**betT, High-affinity choline transport protein in Escherichia coli**

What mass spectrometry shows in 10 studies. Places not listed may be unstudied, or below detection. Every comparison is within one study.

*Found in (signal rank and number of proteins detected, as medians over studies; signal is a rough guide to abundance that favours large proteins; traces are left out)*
cultured cells | no. 970 of 1900 (7 studies, 720 to 1400)

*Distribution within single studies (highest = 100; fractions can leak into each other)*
fractions of cultured cells: membrane vesicles, gradient fraction 4 100, membrane vesicles, gradient fraction 3 95, membrane vesicles, gradient fraction 5 78, membrane vesicles, gradient fraction 2 64, down to membrane vesicles 35

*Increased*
Escherichia coli K-12 cells | editing-deficient IleRS vs wild-type IleRS, both with clpB deletion and valine added | 5.5x (n=4)
Escherichia coli K-12 cells | editing-deficient IleRS vs wild-type IleRS, both with clpB deletion and norvaline added | 2.7x (n=4)
Escherichia coli K-12 cells | valine added vs no addition, editing-deficient IleRS with clpB deletion | 3.4x (n=4)
Escherichia coli K-12 cells | norvaline added vs no addition, editing-deficient IleRS with clpB deletion | 1.9x (n=4); this study has 2 more such comparisons
uropathogenic Escherichia coli CFT073 cells grown in MOPS glucose minimal medium | aerobic vs anaerobic growth, wild type | 2.8x (n=3)
Escherichia coli ATCC 25922 grown to early stationary phase in Mueller-Hinton broth | nitroxoline-resistant mutant M1 vs wild type | 2.7x (n=4)
Escherichia coli ATCC 25922 grown to early stationary phase in Mueller-Hinton broth | nitroxoline-resistant mutant M7 vs wild type | 1.8x (n=4)

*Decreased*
Escherichia coli K-12 MG1655 cultures | lon E240K suppressor vs rnpA49 parent, both at 40 C | 1.7x (n=2)
Escherichia coli K-12 MG1655 cultures | 5x rnpA49 amplification vs rnpA49 parent, both at 30 C | 1.4x (n=2)
Escherichia coli K-12 MG1655 cultures | 5x rnpA49 amplification vs rnpA49 parent, both at 40 C | 1.5x (n=2)